# MPPED2 (Metallophosphoesterase MPPED2) in Homo sapiens

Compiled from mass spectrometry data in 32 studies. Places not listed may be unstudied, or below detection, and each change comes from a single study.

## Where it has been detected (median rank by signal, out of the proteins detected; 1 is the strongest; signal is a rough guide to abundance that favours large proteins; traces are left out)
  COR-L24 cells; rank 2300 of 8500 (1 study)
  frontal lobe; rank 1400 of 3000 (1 study)
  Merkel cell carcinoma xenograft tumor (Homo sapiens with Mus musculus); rank 3300 of 11000 (1 study)
  double-positive cells; rank 2600 of 5800 (1 study)
  OPM-2 cells; rank 3100 of 8100 (1 study)
  cortical organoids; rank 2800 of 6100 (1 study)
  neurons; rank 2700 of 5800 (1 study)
  iPSC-derived neurons; rank 3200 of 7500 (2 studies, 2900 to 3400)
  neural progenitor cells; rank 2800 of 5700 (1 study)
  iPSC-derived cardiomyocytes; rank 3300 of 6500 (1 study)
  cerebral organoids; rank 3600 of 6800 (3 studies, 2900 to 4600)
  induced neurons; rank 3900 of 8000 (2 studies, 2900 to 4900)
  NALM-6 cells; rank 4000 of 8100 (1 study)
  cardiac organoids; rank 3800 of 6600 (1 study)
  iPSC-derived cortical neurons; rank 3200 of 4600 (1 study)
  germinal vesicle oocytes; rank 4100 of 6000 (1 study)
  HaCaT cells; rank 5100 of 8400 (1 study)
  LP-1 cells; rank 5300 of 8100 (1 study)
  lentoid bodies; rank 5800 of 8700 (1 study)
  iPSC-derived dopaminergic neurons; rank 5900 of 8800 (1 study)

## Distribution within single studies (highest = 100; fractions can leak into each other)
  COG-LL-402h cells 100, MHH-CALL-3 cells 94, NALM-6 cells 87, P30-OHKUBO cells 59, down to MOLT-16 cells 3
  COR-L24 cells 100

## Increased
  cortical organoids (IDMA medium) vs undifferentiated iPSCs, in 10-week cortical organoids differentiated from human induced pluripotent stem cells vs human induced pluripotent stem cells (UCLiOO017-A-1 line): quantified only in IDMA organoid (n=3)
  day 4 vs day 0 of neuronal differentiation, in H9 human embryonic stem cells differentiating into induced neurons by NGN2 induction: 2.3× (n=2)
  day 6 vs day 0 of neuronal differentiation, in H9 human embryonic stem cells differentiating into induced neurons by NGN2 induction: 3× (n=2)
  day 8 vs day 0 of neuronal differentiation, in H9 human embryonic stem cells differentiating into induced neurons by NGN2 induction: 3.1× (n=2)
  day 10 vs day 0 of neuronal differentiation, in H9 human embryonic stem cells differentiating into induced neurons by NGN2 induction: 3.8× (n=2)
  day 12 vs day 0 of neuronal differentiation, in H9 human embryonic stem cells differentiating into induced neurons by NGN2 induction: 3.9× (n=2)
  9 days of differentiation vs undifferentiated iPSCs, in human iPSC-derived NGN2-induced glial-free excitatory neurons (igNeurons) differentiated from iPSCs: quantified only in Day 9 (n=3)
  day 15 vs day 9 of differentiation, in human iPSC-derived NGN2-induced glial-free excitatory neurons (igNeurons) differentiated from iPSCs: 2.3× (n=3)
  day 40 neurons vs undifferentiated iPSCs, in human iPSC-derived NGN2-induced glial-free excitatory neurons (igNeurons) differentiated from iPSCs: quantified only in Day 40 (n=3)
  day 7 of neuronal induction vs undifferentiated iPSCs, in human iPSC-derived cells carrying doxycycline-inducible NGN2, cultured feeder-free: quantified only in Day 7 neurons (n=3)
  day 14 of neuronal induction vs undifferentiated iPSCs, in human iPSC-derived cells carrying doxycycline-inducible NGN2, cultured feeder-free: quantified only in Day 14 neurons (n=3)
  day 60 vs day 5 of maturation, wild type, in human iPSC-derived cardiomyocytes: 6.3× (n=3)
  day 60 vs day 5 of maturation, cTnC D65A mutant, in human iPSC-derived cardiomyocytes: 5.3× (n=3)
  day 7 of neuronal differentiation vs undifferentiated iPSCs, in human KOLF2.1J iPSCs differentiated into neurons in culture: 5.1× (n=5)
  day 10 of neuronal differentiation vs undifferentiated iPSCs, in human KOLF2.1J iPSCs differentiated into neurons in culture: 8× (n=5)
  day 14 of neuronal differentiation vs undifferentiated iPSCs, in human KOLF2.1J iPSCs differentiated into neurons in culture: 10× (n=5)
  day 21 of neuronal differentiation vs undifferentiated iPSCs, in human KOLF2.1J iPSCs differentiated into neurons in culture: 14× (n=5)
  day 28 of neuronal differentiation vs undifferentiated iPSCs, in human KOLF2.1J iPSCs differentiated into neurons in culture: 14× (n=5)
  differentiated vs undifferentiated, wild type, in human SH-SY5Y neuroblastoma cells: quantified only in Diff WT (n=3)
  retinoic acid in 10% FBS for 6 days vs undifferentiated, in human SH-SY5Y neuroblastoma cells: 8.4× (n=3)
  retinoic acid then retinoic acid plus TPA in 10% FBS for 6 days vs undifferentiated, in human SH-SY5Y neuroblastoma cells: 2.5× (n=3)
  retinoic acid in 3% FBS for 6 days vs undifferentiated, in human SH-SY5Y neuroblastoma cells: 3.3× (n=3)
  retinoic acid then retinoic acid plus TPA in 3% FBS for 6 days vs undifferentiated, in human SH-SY5Y neuroblastoma cells: 2.9× (n=3)
  TA shRNA knockdown vs wild type (10 days), in human WaGa Merkel cell carcinoma cells: 1.7× (n=3)

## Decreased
  H1N1 (MOI 5, 5 days) vs mock infection, in human iPSC-derived (KOLF2.1J) neurons differentiated for 21 days: 1.6× (n=3)
  HSV-1 (MOI 1, 5 days) vs mock infection, in human iPSC-derived (KOLF2.1J) neurons differentiated for 21 days: 2× (n=3)
  VZV infection (22 h) vs uninfected, in human SK-N-BE2 neuroblastoma cells: 1.5× (n=4)
  SW620 vs SW480 cells, in human SW620 colorectal adenocarcinoma cells vs human SW480 colorectal adenocarcinoma cells: 1.3× (n=3)

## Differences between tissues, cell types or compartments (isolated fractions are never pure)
  nuclear fraction vs cytoplasmic fraction, in Homo sapiens HEK293F cells: quantified only in nucleus input (n=4)
  hSYN1::dTomato+ neurons vs SOX2::EGFP+ progenitors at day 60, in Homo sapiens: 1.6× lower (n=3)